Sphingolipids in human urine from surgical patients with normal liver histology

Urine was collected from Foley catheters during routine surgery in adults whose liver biopsies were histologically normal. A targeted mass spectrometry panel measured sphingomyelins, ceramides, hexosylceramides, free sphingoid bases and their phosphates. The panel also included dihydro species and 1-deoxy species; 1-deoxy sphingolipids form when serine palmitoyltransferase uses alanine in place of serine.

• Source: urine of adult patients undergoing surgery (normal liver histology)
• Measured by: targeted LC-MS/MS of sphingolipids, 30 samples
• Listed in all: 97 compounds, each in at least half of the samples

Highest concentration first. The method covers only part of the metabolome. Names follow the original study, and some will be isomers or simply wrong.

SM 18:1;O2/16:0; SM 18:1;O2/24:1; SM 18:1;O2/24:0; SM 18:1;O2/22:0; SM 18:1;O2/20:0; SM 18:0;O2/16:0; SM 18:1;O2/18:0; Cer with a 16:0 acyl chain; Sphingosine; SM 18:1;O2/14:0; SM 18:0;O2/24:0; SM 18:0;O2/22:0; Cer 18:1;O2/24:0; SM 18:1;O2/18:1.
SM 18:0;O2/20:0; HexCer 18:1;O2/24:0; GlcCer 18:1;O2/24:0; HexCer 18:1;O2/16:0; HexCer 18:1;O2/22:0; GlcCer 18:1;O2/16:0; GlcCer 18:1;O2/22:0; SM 18:0;O2/18:0; Cer 18:1;O2/24:1; SM 18:1;O2/26:0; Cer with a 18:0 acyl chain; Cer 18:1;O2/22:0; Cer 18:1;O2/26:0; SM 18:0;O2/26:0.
SM 18:1;O2/26:1; HexCer 18:1;O2/24:1; HexCer 18:1;O2/20:0; Cer with a 20:0 acyl chain; Sphinganine; GlcCer 18:1;O2/24:1; GlcCer 18:1;O2/20:0; Cer 18:1;O2/14:0; HexCer 18:1;O2/26:0; SM 18:0;O2/14:0; GlcCer 18:1;O2/26:0; Cer 18:1;O2/26:1; Cer 18:0;O2/16:0; Sphinganine 1-phosphate.
Cer 18:0;O2/26:0; Sphingosine 1-phosphate; Cer with a 18:1 acyl chain; HexCer 18:1;O2/18:0; Cer 18:0;O2/24:0; GlcCer 18:1;O2/18:0; Cer 18:0;O2/18:0; GalCer 18:1;O2/22:0: found in 29 of 30; Cer 18:0;O2/22:0; GalCer 18:1;O2/24:0: found in 29 of 30; Cer 18:0;O2/18:1; Cer 18:0;O2/20:0; HexCer 18:0;O2/26:0; HexCer 18:0;O2/24:0.
HexCer 18:1;O2/14:0; HexCer 18:1;O2/26:1; Cer 18:0;O2/14:0; HexCer 18:0;O2/22:0; Cer 18:0;O2/26:1; GlcCer 18:1;O2/14:0; GalCer 18:1;O2/16:0; Cer 18:0;O/24:0; GlcCer 18:1;O2/26:1; Cer 18:0;O/22:0; HexCer 18:0;O2/16:0; GalCer 18:1;O2/24:1; Cer 18:0;O2/24:1; GalCer 18:1;O2/20:0.
HexCer 18:0;O2/20:0; HexCer 18:0;O2/26:1; HexCer 18:0;O2/24:1; HexCer 18:0;O2/18:0; Cer 18:0;O/20:0; Cer 18:0;O/16:0; HexCer 18:1;O2/18:1; GalCer 18:1;O2/26:0; Cer 18:1;O/24:0; HexCer 18:0;O2/14:0; Cer 18:0;O/18:0; Cer 18:1;O/16:0; HexCer 18:0;O2/18:1; GlcCer 18:1;O2/18:1: found in 29 of 30.
Cer 18:1;O/22:0; Cer 18:1;O/20:0; GalCer 18:1;O2/18:0; Cer 18:0;O/24:1; Cer 18:1;O/18:0; GalCer 18:1;O2/26:1; GalCer 18:1;O2/14:0; Cer 18:1;O/24:1; GalCer 18:1;O2/18:1: found in 28 of 30; Cer 18:0;O/26:0: found in 29 of 30; Cer 18:1;O/26:0: found in 27 of 30; Cer 18:0;O/26:1: found in 24 of 30; Cer 18:1;O/26:1: found in 29 of 30.

Sphingomyelins lead the list, headed by the 16:0 species and followed by the very long chain 24:1, 24:0 and 22:0 forms. Ceramides, glucosylceramides and free sphingosine follow at lower levels. The 1-deoxy ceramides rank near the bottom.